# A0A7N9CXH8 – Brain acid soluble protein 1 in Macaca fascicularis

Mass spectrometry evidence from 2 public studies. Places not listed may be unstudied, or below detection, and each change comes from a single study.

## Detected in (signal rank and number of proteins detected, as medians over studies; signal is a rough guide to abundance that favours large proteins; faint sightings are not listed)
• cerebral cortex | #54 of 5300 (1 study)
• spinal cord | #200 of 5200 (1 study)

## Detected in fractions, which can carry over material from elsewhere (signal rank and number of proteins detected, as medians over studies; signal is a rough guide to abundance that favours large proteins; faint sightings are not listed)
• cerebral cortex, synaptosomes | #12 of 7900 (1 study)